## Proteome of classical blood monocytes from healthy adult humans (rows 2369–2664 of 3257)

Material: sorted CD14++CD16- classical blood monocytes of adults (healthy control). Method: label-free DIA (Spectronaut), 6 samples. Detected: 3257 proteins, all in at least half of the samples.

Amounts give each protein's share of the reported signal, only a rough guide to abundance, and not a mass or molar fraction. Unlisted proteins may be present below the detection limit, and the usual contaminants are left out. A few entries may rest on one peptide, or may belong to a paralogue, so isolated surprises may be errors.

BRCA2 and CDKN1A-interacting protein (BCCIP): 8 ppm, detected in 4 of 6; Nucleolar protein 16 (NOP16): 8 ppm; Protein 4.1 (EPB41): 8 ppm, detected in 5 of 6; Exosome complex exonuclease RRP44 (DIS3): 8 ppm, detected in 5 of 6; Acetyl-coenzyme A synthetase 2-like, mitochondrial (ACSS1): 7.9 ppm; Ataxin-10 (ATXN10): 7.9 ppm; Transcriptional repressor p66-alpha (GATAD2A): 7.9 ppm, detected in 5 of 6; Uncharacterized protein KIAA0930 (KIAA0930): 7.9 ppm; Pre-mRNA-splicing factor ISY1 homolog (ISY1): 7.9 ppm; Cyclin-Y (CCNY): 7.9 ppm, detected in 4 of 6; Set1/Ash2 histone methyltransferase complex subunit ASH2 (ASH2L): 7.9 ppm, detected in 5 of 6; Guanine nucleotide-binding protein subunit beta-4 (GNB4): 7.9 ppm, detected in 5 of 6; Diablo IAP-binding mitochondrial protein (DIABLO): 7.9 ppm; AF4/FMR2 family member 4 (AFF4): 7.9 ppm, detected in 4 of 6; Lys-63-specific deubiquitinase BRCC36 (BRCC3): 7.9 ppm; Regulator of G-protein signaling 18 (RGS18): 7.9 ppm, detected in 5 of 6; Calcium load-activated calcium channel (TMCO1): 7.8 ppm, detected in 4 of 6; FGFR1 oncogene partner 2 (FGFR1OP2): 7.8 ppm; Ankyrin repeat domain-containing protein SOWAHD (SOWAHD): 7.8 ppm; Elongation factor-like GTPase 1 (EFL1): 7.8 ppm, detected in 5 of 6; Ribosomal protein S6 kinase alpha-5 (RPS6KA5): 7.8 ppm, detected in 3 of 6; Peptidyl-prolyl cis-trans isomerase E (PPIE): 7.7 ppm, detected in 4 of 6.
Rab GTPase-activating protein 1 (RABGAP1): 7.7 ppm; Coiled-coil and C2 domain-containing protein 1A (CC2D1A): 7.7 ppm, detected in 5 of 6; Death-associated protein 1 (DAP): 7.7 ppm; COMM domain-containing protein 7 (COMMD7): 7.7 ppm, detected in 3 of 6; Polyunsaturated fatty acid lipoxygenase ALOX12 (ALOX12): 7.7 ppm, detected in 3 of 6; Armadillo repeat-containing protein 10 (ARMC10): 7.7 ppm, detected in 4 of 6; Translocon-associated protein subunit gamma (SSR3): 7.7 ppm; Signal peptide peptidase (HM13): 7.7 ppm, detected in 3 of 6; ATP-dependent RNA helicase DDX19A (DDX19A): 7.7 ppm; High affinity immunoglobulin gamma Fc receptor I (FCGR1A): 7.7 ppm, detected in 5 of 6; Gamma-tubulin complex component 2 (TUBGCP2): 7.7 ppm; NBAS subunit of NRZ tethering complex (NBAS): 7.7 ppm; Probable rRNA-processing protein EBP2 (EBNA1BP2): 7.7 ppm; Regulator of nonsense transcripts 2 (UPF2): 7.6 ppm; Gamma-tubulin complex component 3 (TUBGCP3): 7.6 ppm; Transcription factor PU.1 (SPI1): 7.6 ppm, detected in 5 of 6; Leucine-rich repeat-containing protein 40 (LRRC40): 7.5 ppm, detected in 4 of 6; RAS protein activator like-3 (RASAL3): 7.5 ppm; Nuclear cap-binding protein subunit 3 (NCBP3): 7.5 ppm; Vacuolar protein sorting-associated protein 11 homolog (VPS11): 7.5 ppm; 1-phosphatidylinositol 4,5-bisphosphate phosphodiesterase eta-1 (PLCH1): 7.5 ppm, detected in 4 of 6; THO complex subunit 1 (THOC1): 7.5 ppm.
Non-secretory ribonuclease (RNASE2): 7.5 ppm, detected in 5 of 6; Mediator of DNA damage checkpoint protein 1 (MDC1): 7.5 ppm, detected in 4 of 6; Serine/threonine-protein phosphatase 1 regulatory subunit 10 (PPP1R10): 7.5 ppm, detected in 5 of 6; Leukocyte immunoglobulin-like receptor subfamily A member 6 (LILRA6): 7.5 ppm, detected in 5 of 6; Golgi-specific brefeldin A-resistance guanine nucleotide exchange factor 1 (GBF1): 7.4 ppm; Complement factor D (CFD): 7.4 ppm, detected in 4 of 6; Protein polybromo-1 (PBRM1): 7.4 ppm; Alpha-globin transcription factor CP2 (TFCP2): 7.4 ppm, detected in 5 of 6; Neudesin (NENF): 7.4 ppm; Aminopeptidase Q (LVRN): 7.4 ppm; Prostaglandin G/H synthase 1 (PTGS1): 7.4 ppm, detected in 5 of 6; Small ribosomal subunit protein eS27 (RPS27): 7.3 ppm, detected in 3 of 6; Biorientation of chromosomes in cell division protein 1-like 1 (BOD1L1): 7.3 ppm; Protein SCAF11 (SCAF11): 7.3 ppm, detected in 5 of 6; Destrin (DSTN): 7.3 ppm, detected in 4 of 6; DNA repair protein XRCC4 (XRCC4): 7.3 ppm, detected in 4 of 6; Thimet oligopeptidase (THOP1): 7.3 ppm, detected in 5 of 6; Importin subunit alpha-3 (KPNA4): 7.3 ppm; Ketosamine-3-kinase (FN3KRP): 7.3 ppm; Nucleoporin NUP35 (NUP35): 7.2 ppm, detected in 3 of 6; Delta-1-pyrroline-5-carboxylate synthase (ALDH18A1): 7.2 ppm, detected in 4 of 6; Polyadenylate-binding protein 4 (PABPC4): 7.2 ppm.
Vacuolar protein sorting-associated protein 41 homolog (VPS41): 7.2 ppm; Replication factor C subunit 1 (RFC1): 7.2 ppm; Inositol 1,4,5-trisphosphate-gated calcium channel ITPR2 (ITPR2): 7.2 ppm, detected in 5 of 6; Ankyrin repeat domain-containing protein 13A (ANKRD13A): 7.2 ppm; Plasma membrane calcium-transporting ATPase 1 (ATP2B1): 7.2 ppm; Serine/threonine-protein kinase mTOR (MTOR): 7.2 ppm; TBC1 domain family member 10B (TBC1D10B): 7.2 ppm, detected in 5 of 6; Large ribosomal subunit protein bL17m (MRPL17): 7.2 ppm, detected in 5 of 6; 2-hydroxyacyl-CoA lyase 2 (ILVBL): 7.2 ppm, detected in 4 of 6; Ribosomal RNA processing protein 1 homolog B (RRP1B): 7.1 ppm; Protein NDRG1 (NDRG1): 7.1 ppm; La-related protein 1 (LARP1): 7.1 ppm, detected in 4 of 6; Acylglycerol kinase, mitochondrial (AGK): 7.1 ppm, detected in 5 of 6; Oxysterol-binding protein-related protein 9 (OSBPL9): 7.1 ppm; ER membrane protein complex subunit 2 (EMC2): 7.1 ppm, detected in 5 of 6; Protein FAM50A (FAM50A): 7.1 ppm, detected in 5 of 6; Large ribosomal subunit protein mL39 (MRPL39): 7.1 ppm; Carnitine O-acetyltransferase (CRAT): 7.1 ppm, detected in 3 of 6; Inhibitor of nuclear factor kappa-B kinase subunit alpha (CHUK): 7.1 ppm, detected in 5 of 6; Cytochrome c oxidase assembly protein COX20, mitochondrial (COX20): 7.1 ppm; SURP and G-patch domain-containing protein 2 (SUGP2): 7.1 ppm, detected in 5 of 6; Methylmalonyl-CoA mutase, mitochondrial (MMUT): 7.1 ppm.
Peroxisomal acyl-coenzyme A oxidase 3 (ACOX3): 7 ppm; CDGSH iron-sulfur domain-containing protein 2 (CISD2): 7 ppm, detected in 4 of 6; GTPase IMAP family member 5 (GIMAP5): 7 ppm; COMM domain-containing protein 5 (COMMD5): 6.9 ppm, detected in 3 of 6; Derlin-1 (DERL1): 6.9 ppm, detected in 4 of 6; DNA-directed RNA polymerase II subunit RPB4 (POLR2D): 6.9 ppm; Hydroxyacylglutathione hydrolase, mitochondrial (HAGH): 6.9 ppm; Ubiquitin conjugation factor E4 A (UBE4A): 6.9 ppm; Serine--tRNA ligase, mitochondrial (SARS2): 6.8 ppm, detected in 4 of 6; Keratin, type II cytoskeletal 7 (KRT7): 6.8 ppm, detected in 3 of 6; Transcription factor NF-E2 45 kDa subunit (NFE2): 6.8 ppm, detected in 3 of 6; Transmembrane 9 superfamily member 3 (TM9SF3): 6.8 ppm; MICOS complex subunit MIC27 (APOOL): 6.8 ppm, detected in 4 of 6; NADPH:adrenodoxin oxidoreductase, mitochondrial (FDXR): 6.8 ppm, detected in 4 of 6; Transcriptional repressor protein YY1 (YY1): 6.8 ppm, detected in 5 of 6; Core histone macro-H2A.2 (MACROH2A2): 6.8 ppm, detected in 4 of 6; Vacuolar protein sorting-associated protein 26B (VPS26B): 6.8 ppm; Protein-S-isoprenylcysteine O-methyltransferase (ICMT): 6.8 ppm, detected in 5 of 6; Annexin A13 (ANXA13): 6.7 ppm, detected in 3 of 6; ATP-binding cassette sub-family F member 2 (ABCF2): 6.7 ppm; P-selectin (SELP): 6.7 ppm, detected in 5 of 6; Charged multivesicular body protein 6 (CHMP6): 6.7 ppm.
Large ribosomal subunit protein mL40 (MRPL40): 6.7 ppm, detected in 4 of 6; RRP12-like protein (RRP12): 6.7 ppm; Calcium uptake protein 1, mitochondrial (MICU1): 6.7 ppm; EKC/KEOPS complex subunit TPRKB (TPRKB): 6.7 ppm, detected in 5 of 6; Golgin subfamily A member 2 (GOLGA2): 6.7 ppm; 2',3'-cyclic-nucleotide 3'-phosphodiesterase (CNP): 6.6 ppm, detected in 5 of 6; Transcription initiation factor TFIID subunit 9 (TAF9): 6.6 ppm, detected in 5 of 6; Sorting nexin-12 (SNX12): 6.6 ppm, detected in 5 of 6; Translation initiation factor eIF2B subunit gamma (EIF2B3): 6.6 ppm, detected in 4 of 6; Echinoderm microtubule-associated protein-like 4 (EML4): 6.6 ppm, detected in 4 of 6; Sphingosine-1-phosphate lyase 1 (SGPL1): 6.6 ppm, detected in 5 of 6; U6 snRNA-associated Sm-like protein LSm6 (LSM6): 6.6 ppm, detected in 5 of 6; Acetyl-CoA acetyltransferase, cytosolic (ACAT2): 6.6 ppm; Methylcrotonoyl-CoA carboxylase subunit alpha, mitochondrial (MCCC1): 6.6 ppm; Haptoglobin (HP): 6.5 ppm, detected in 3 of 6; Ganglioside-induced differentiation-associated protein 2 (GDAP2): 6.5 ppm, detected in 4 of 6; Exocyst complex component 8 (EXOC8): 6.5 ppm; Motile sperm domain-containing protein 2 (MOSPD2): 6.5 ppm, detected in 3 of 6; Signal transducing adapter molecule 1 (STAM): 6.5 ppm, detected in 4 of 6; TBC1 domain family member 23 (TBC1D23): 6.5 ppm, detected in 3 of 6; ATP synthase F(0) complex subunit j, mitochondrial (ATP5MJ): 6.5 ppm; Large ribosomal subunit protein eL37 (RPL37): 6.5 ppm.
Translation initiation factor eIF2B subunit alpha (EIF2B1): 6.5 ppm; Retinoblastoma-associated protein (RB1): 6.5 ppm, detected in 4 of 6; Chloride intracellular channel protein 4 (CLIC4): 6.5 ppm, detected in 4 of 6; Protein PRRC2C (PRRC2C): 6.5 ppm; Protein VAC14 homolog (VAC14): 6.5 ppm; DnaJ homolog subfamily C member 5 (DNAJC5): 6.4 ppm, detected in 5 of 6; G-patch domain and KOW motifs-containing protein (GPKOW): 6.4 ppm, detected in 4 of 6; Armadillo repeat-containing X-linked protein 3 (ARMCX3): 6.4 ppm, detected in 5 of 6; Exocyst complex component 6 (EXOC6): 6.4 ppm, detected in 5 of 6; GPI-anchor transamidase (PIGK): 6.4 ppm, detected in 5 of 6; ADP-ribosylation factor-like protein 6-interacting protein 4 (ARL6IP4): 6.4 ppm; Kynureninase (KYNU): 6.4 ppm, detected in 3 of 6; Testis-expressed protein 2 (TEX2): 6.4 ppm; Very-long-chain (3R)-3-hydroxyacyl-CoA dehydratase 3 (HACD3): 6.4 ppm, detected in 5 of 6; Large ribosomal subunit protein mL41 (MRPL41): 6.3 ppm; Protein MIX23 (MIX23): 6.3 ppm; Myeloid cell surface antigen CD33 (CD33): 6.3 ppm, detected in 4 of 6; Ubiquitin-conjugating enzyme E2 D1 (UBE2D1/UBE2D4): 6.3 ppm, detected in 3 of 6; Trem-like transcript 1 protein (TREML1): 6.3 ppm, detected in 4 of 6; CD2 antigen cytoplasmic tail-binding protein 2 (CD2BP2): 6.3 ppm, detected in 5 of 6; MORC family CW-type zinc finger protein 3 (MORC3): 6.3 ppm; Proteasomal ATPase-associated factor 1 (PAAF1): 6.3 ppm, detected in 3 of 6.
CTD small phosphatase-like protein 2 (CTDSPL2): 6.3 ppm; Large ribosomal subunit protein uL16m (MRPL16): 6.3 ppm, detected in 3 of 6; Small COPII coat GTPase SAR1B (SAR1B): 6.2 ppm, detected in 5 of 6; Leukotriene B4 receptor 1 (LTB4R): 6.2 ppm, detected in 3 of 6; Conserved oligomeric Golgi complex subunit 3 (COG3): 6.2 ppm; Striatin-interacting protein 1 (STRIP1): 6.2 ppm, detected in 3 of 6; Mitochondrial-processing peptidase subunit alpha (PMPCA): 6.2 ppm; Tubulin alpha-8 chain (TUBA8): 6.2 ppm, detected in 5 of 6; Cytochrome c oxidase subunit 8A, mitochondrial (COX8A): 6.2 ppm, detected in 3 of 6; NLR family CARD domain-containing protein 4 (NLRC4): 6.2 ppm, detected in 3 of 6; Heat shock 70 kDa protein 14 (HSPA14): 6.2 ppm, detected in 4 of 6; FAST kinase domain-containing protein 4 (TBRG4): 6.2 ppm, detected in 5 of 6; NADH dehydrogenase [ubiquinone] 1 beta subcomplex subunit 1 (NDUFB1): 6.2 ppm; IST1 homolog (IST1): 6.2 ppm, detected in 5 of 6; Histone acetyltransferase p300 (EP300): 6.1 ppm, detected in 3 of 6; Lanosterol synthase (LSS): 6.1 ppm, detected in 4 of 6; E3 ubiquitin-protein ligase RNF113A (RNF113A): 6.1 ppm, detected in 5 of 6; Latent-transforming growth factor beta-binding protein 1 (LTBP1): 6.1 ppm; Atlastin-2 (ATL2): 6.1 ppm; Peptidyl-prolyl cis-trans isomerase NIMA-interacting 1 (PIN1): 6.1 ppm, detected in 4 of 6; Ubiquitin carboxyl-terminal hydrolase 47 (USP47): 6.1 ppm, detected in 4 of 6; Dipeptidyl peptidase 9 (DPP9): 6.1 ppm.
Mitochondrial fission factor (MFF): 6.1 ppm; SH2/SH3 adapter protein NCK1 (NCK1): 6.1 ppm; Regulation of nuclear pre-mRNA domain-containing protein 2 (RPRD2): 6.1 ppm; Acyl-coenzyme A thioesterase 13 (ACOT13): 6.1 ppm, detected in 4 of 6; ADP-ribosylation factor-binding protein GGA1 (GGA1): 6 ppm, detected in 3 of 6; Serine/threonine-protein phosphatase 2A 56 kDa regulatory subunit delta isoform (PPP2R5D): 6 ppm, detected in 4 of 6; Phosphatidylinositol 4,5-bisphosphate 3-kinase catalytic subunit delta isoform (PIK3CD): 6 ppm; Porimin (TMEM123): 6 ppm, detected in 3 of 6; Small ribosomal subunit protein mS27 (MRPS27): 6 ppm, detected in 5 of 6; Pescadillo homolog (PES1): 6 ppm; Guanine nucleotide-binding protein-like 3 (GNL3): 6 ppm, detected in 5 of 6; Intercellular adhesion molecule 2 (ICAM2): 5.9 ppm; CREB-binding protein (CREBBP): 5.9 ppm; Caspase recruitment domain-containing protein 16 (CARD16): 5.9 ppm, detected in 4 of 6; Serine/threonine-protein phosphatase 4 regulatory subunit 3A (PPP4R3A): 5.9 ppm, detected in 4 of 6; Acidic fibroblast growth factor intracellular-binding protein (FIBP): 5.9 ppm; Neutral amino acid transporter B(0) (SLC1A5): 5.9 ppm; BMP-2-inducible protein kinase (BMP2K): 5.9 ppm, detected in 5 of 6; Replication termination factor 2 (RTF2): 5.9 ppm; Exosome complex component RRP45 (EXOSC9): 5.9 ppm; Transforming acidic coiled-coil-containing protein 1 (TACC1): 5.9 ppm; Bromodomain-containing protein 3 (BRD3): 5.9 ppm, detected in 5 of 6.
Ferritin heavy chain (FTH1): 5.9 ppm, detected in 4 of 6; Craniofacial development protein 1 (CFDP1): 5.9 ppm, detected in 5 of 6; Replication factor C subunit 5 (RFC5): 5.9 ppm, detected in 5 of 6; Galectin-related protein (LGALSL): 5.8 ppm, detected in 3 of 6; Dolichyl-diphosphooligosaccharide--protein glycosyltransferase subunit MAGT1 (MAGT1): 5.8 ppm, detected in 4 of 6; Intersectin-2 (ITSN2): 5.8 ppm, detected in 4 of 6; Nuclear transport factor 2 (NUTF2): 5.8 ppm, detected in 4 of 6; Ribonuclease H2 subunit A (RNASEH2A): 5.8 ppm, detected in 5 of 6; Prolyl 3-hydroxylase 1 (P3H1): 5.8 ppm; Leucine-rich repeat protein SHOC-2 (SHOC2): 5.8 ppm; ADP-ribosylation factor-like protein 6-interacting protein 1 (ARL6IP1): 5.8 ppm; Nuclear cap-binding protein subunit 2 (NCBP2): 5.8 ppm, detected in 5 of 6; E3 ubiquitin-protein ligase RBX1 (RBX1): 5.8 ppm, detected in 3 of 6; Protein transport protein Sec24D (SEC24D): 5.8 ppm, detected in 3 of 6; Vitronectin (VTN): 5.7 ppm, detected in 5 of 6; Serine/threonine-protein phosphatase 2A 56 kDa regulatory subunit alpha isoform (PPP2R5A): 5.7 ppm, detected in 5 of 6; POU domain, class 2, transcription factor 2 (POU2F2): 5.7 ppm, detected in 3 of 6; Cytospin-B (SPECC1): 5.7 ppm; Mini-chromosome maintenance complex-binding protein (MCMBP): 5.7 ppm; Pre-mRNA-splicing factor SYF1 (XAB2): 5.7 ppm, detected in 3 of 6; Trafficking protein particle complex subunit 5 (TRAPPC5): 5.7 ppm, detected in 4 of 6; Biogenesis of lysosome-related organelles complex 1 subunit 6 (BLOC1S6): 5.7 ppm, detected in 5 of 6.
Uncharacterized protein C11orf98 (C11orf98): 5.6 ppm; Pre-mRNA-splicing factor ATP-dependent RNA helicase DHX16 (DHX16): 5.6 ppm, detected in 5 of 6; Bone marrow stromal antigen 2 (BST2): 5.6 ppm, detected in 4 of 6; Dolichol-phosphate mannosyltransferase subunit 3 (DPM3): 5.6 ppm, detected in 5 of 6; COMM domain-containing protein 8 (COMMD8): 5.6 ppm, detected in 4 of 6; Large ribosomal subunit protein uL13m (MRPL13): 5.6 ppm, detected in 4 of 6; CCR4-NOT transcription complex subunit 2 (CNOT2): 5.6 ppm, detected in 4 of 6; Putative uncharacterized protein FLJ43343 (Q6ZUT4): 5.6 ppm, detected in 3 of 6; Methylthioribose-1-phosphate isomerase (MRI1): 5.6 ppm, detected in 5 of 6; Lysine-specific demethylase 2A (KDM2A): 5.6 ppm, detected in 4 of 6; Platelet glycoprotein V (GP5): 5.5 ppm, detected in 5 of 6; Growth hormone-inducible transmembrane protein (GHITM): 5.5 ppm, detected in 5 of 6; Serine/threonine-protein phosphatase 6 regulatory subunit 1 (PPP6R1): 5.5 ppm, detected in 3 of 6; Very long chain fatty acid elongase 1 (ELOVL1): 5.5 ppm, detected in 5 of 6; Syntaxin-4 (STX4): 5.5 ppm, detected in 4 of 6; Phosphatidylserine lipase ABHD16A (ABHD16A): 5.5 ppm; RNA polymerase-associated protein LEO1 (LEO1): 5.5 ppm, detected in 5 of 6; RNA-binding protein 6 (RBM6): 5.5 ppm, detected in 5 of 6; Presequence protease, mitochondrial (PITRM1): 5.5 ppm, detected in 5 of 6; Mediator of RNA polymerase II transcription subunit 17 (MED17): 5.5 ppm, detected in 4 of 6; Superkiller complex protein 3 (SKIC3): 5.4 ppm, detected in 4 of 6; N(6)-adenosine-methyltransferase catalytic subunit METTL3 (METTL3): 5.4 ppm, detected in 5 of 6.
GRB10-interacting GYF protein 2 (GIGYF2): 5.4 ppm, detected in 3 of 6; Multidrug resistance-associated protein 1 (ABCC1): 5.4 ppm; DNA polymerase delta subunit 2 (POLD2): 5.4 ppm, detected in 5 of 6; [Pyruvate dehydrogenase [acetyl-transferring]]-phosphatase 1, mitochondrial (PDP1): 5.4 ppm; Histone H1.1 (H1-1): 5.4 ppm; Protein LZIC (LZIC): 5.4 ppm, detected in 3 of 6; Activating signal cointegrator 1 complex subunit 3 (ASCC3): 5.4 ppm; ATPase family AAA domain-containing protein 2B (ATAD2B): 5.4 ppm, detected in 5 of 6; Myotubularin (MTM1): 5.3 ppm, detected in 5 of 6; Cytochrome b5 type B (CYB5B): 5.3 ppm, detected in 3 of 6; Receptor-interacting serine/threonine-protein kinase 1 (RIPK1): 5.3 ppm, detected in 4 of 6; Adenosine kinase (ADK): 5.3 ppm, detected in 3 of 6; Cytoplasmic aconitate hydratase (ACO1): 5.3 ppm; Tubulin alpha chain-like 3 (TUBAL3): 5.3 ppm, detected in 3 of 6; Glutathione S-transferase LANCL1 (LANCL1): 5.3 ppm, detected in 3 of 6; ADP-ribosylation factor-like protein 6-interacting protein 6 (ARL6IP6): 5.3 ppm, detected in 5 of 6; N-acylethanolamine-hydrolyzing acid amidase (NAAA): 5.3 ppm; MKI67 FHA domain-interacting nucleolar phosphoprotein (NIFK): 5.3 ppm, detected in 5 of 6; Syntaxin-18 (STX18): 5.3 ppm, detected in 3 of 6; Tubulin--tyrosine ligase-like protein 12 (TTLL12): 5.3 ppm, detected in 3 of 6; ER membrane protein complex subunit 1 (EMC1): 5.3 ppm, detected in 5 of 6; mRNA (2'-O-methyladenosine-N(6)-)-methyltransferase (PCIF1): 5.2 ppm, detected in 4 of 6.
Protein FAM114A2 (FAM114A2): 5.2 ppm, detected in 3 of 6; PHD finger protein 23 (PHF23): 5.2 ppm, detected in 4 of 6; Protein furry homolog-like (FRYL): 5.2 ppm; 3-hydroxyisobutyrate dehydrogenase, mitochondrial (HIBADH): 5.2 ppm, detected in 3 of 6; E3 ubiquitin-protein ligase BRE1A (RNF20): 5.2 ppm, detected in 3 of 6; Vacuolar protein sorting-associated protein 37B (VPS37B): 5.2 ppm, detected in 3 of 6; Homer protein homolog 3 (HOMER3): 5.2 ppm, detected in 4 of 6; Small ribosomal subunit protein mS31 (MRPS31): 5.1 ppm, detected in 5 of 6; Rho GTPase-activating protein 26 (ARHGAP26): 5.1 ppm, detected in 5 of 6; Condensin complex subunit 1 (NCAPD2): 5.1 ppm; Chronophin (PDXP): 5.1 ppm, detected in 5 of 6; Glucocorticoid receptor (NR3C1): 5.1 ppm, detected in 3 of 6; Replication factor C subunit 3 (RFC3): 5.1 ppm; U6 snRNA-associated Sm-like protein LSm1 (LSM1): 5.1 ppm, detected in 3 of 6; Regulator of cell cycle RGCC (RGCC): 5.1 ppm, detected in 5 of 6; C-Jun-amino-terminal kinase-interacting protein 4 (SPAG9): 5.1 ppm, detected in 5 of 6; Small ribosomal subunit protein bS1m (MRPS28): 5.1 ppm, detected in 5 of 6; Protein virilizer homolog (VIRMA): 5 ppm, detected in 5 of 6; Protein kinase C alpha type (PRKCA): 5 ppm, detected in 3 of 6; Glycerophosphocholine phosphodiesterase GPCPD1 (GPCPD1): 5 ppm; EKC/KEOPS complex subunit LAGE3 (LAGE3): 5 ppm, detected in 3 of 6; ATP-binding cassette sub-family F member 3 (ABCF3): 5 ppm, detected in 5 of 6.
Protein O-glucosyltransferase 3 (POGLUT3): 5 ppm; CDP-diacylglycerol--inositol 3-phosphatidyltransferase (CDIPT): 5 ppm, detected in 4 of 6; Mitochondrial amidoxime-reducing component 1 (MTARC1): 5 ppm, detected in 5 of 6; Plasma alpha-L-fucosidase (FUCA2): 5 ppm, detected in 5 of 6; Large ribosomal subunit protein uL4m (MRPL4): 5 ppm, detected in 3 of 6; Transient receptor potential cation channel subfamily V member 2 (TRPV2): 5 ppm, detected in 4 of 6; Cell growth-regulating nucleolar protein (LYAR): 5 ppm, detected in 5 of 6; Huntingtin-interacting protein K (HYPK): 5 ppm, detected in 3 of 6; Exportin-7 (XPO7): 4.9 ppm, detected in 3 of 6; RNA-binding protein 12B (RBM12B): 4.9 ppm, detected in 3 of 6.